## COMMD9 – COMM domain-containing protein 9 in Bos taurus

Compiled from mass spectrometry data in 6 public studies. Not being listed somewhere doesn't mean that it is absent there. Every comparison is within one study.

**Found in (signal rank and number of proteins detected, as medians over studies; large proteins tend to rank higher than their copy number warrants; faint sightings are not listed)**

kidney — rank 1300 of 5200 (1 study)
4-6 cell embryo — rank 820 of 1600 (1 study)
8-12 cell embryo — rank 810 of 1600 (1 study)
submandibular gland — rank 1200 of 3100 (1 study)
blastocyst — rank 1200 of 2000 (1 study)
MDBK cells — rank 1800 of 3100 (1 study)
MDBK cells (Bos taurus with Caprine alphaherpesvirus 1) — rank 1900 of 3100 (1 study)
arcuate nucleus — rank 2600 of 4300 (1 study)
testis — rank 3100 of 4400 (1 study)